== RABD2C Ras-related protein RABD2c, Arabidopsis thaliana ==

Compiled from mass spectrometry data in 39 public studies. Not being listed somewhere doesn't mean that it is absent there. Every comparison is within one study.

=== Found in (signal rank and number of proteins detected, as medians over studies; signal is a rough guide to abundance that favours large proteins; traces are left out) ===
- dry seed; rank 100 of 2800 (1 study)
- seed; rank 420 of 4600 (2 studies, 220 to 620)
- leaf epidermis; rank 460 of 3700 (1 study)
- leaf epidermis (Arabidopsis thaliana with Fusarium graminearum); rank 470 of 3600 (1 study)
- root; rank 620 of 4800 (7 studies, 220 to 1200)
- seedling (Arabidopsis thaliana with Actinacidiphila bryophytorum); rank 460 of 2400 (1 study)
- seedling (Arabidopsis thaliana with Actinacidiphila cocklensis); rank 460 of 2400 (1 study)
- whole plant; rank 680 of 4900 (3 studies, 470 to 2300)
- shoot; rank 780 of 4400 (5 studies, 220 to 2100)
- rosette; rank 860 of 4600 (2 studies, 630 to 1100)
- seedling; rank 1000 of 4400 (12 studies, middle half 580 to 2000)
- leaf; rank 1000 of 3200 (5 studies, 700 to 1800)
- mature pollen; rank 1300 of 3700 (1 study)

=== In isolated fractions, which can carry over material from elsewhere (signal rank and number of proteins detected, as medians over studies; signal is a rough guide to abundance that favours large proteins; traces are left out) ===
- root, plasma membrane; rank 260 of 4800 (1 study)
- cultured cells, clathrin-coated vesicles; rank 350 of 3400 (1 study)
- leaf, Golgi apparatus; rank 200 of 730 (1 study)
- leaf, membranes; rank 400 of 2600 (1 study)
- shoot, thylakoids; rank 560 of 2600 (1 study)

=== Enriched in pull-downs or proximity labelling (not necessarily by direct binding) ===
- FLAG-tagged wild-type HSP70-1 pull-down vs untagged control [anti-FLAG pull-downs from roots of Arabidopsis thaliana fei1fei2 seedlings]: 2.2-fold (n=6)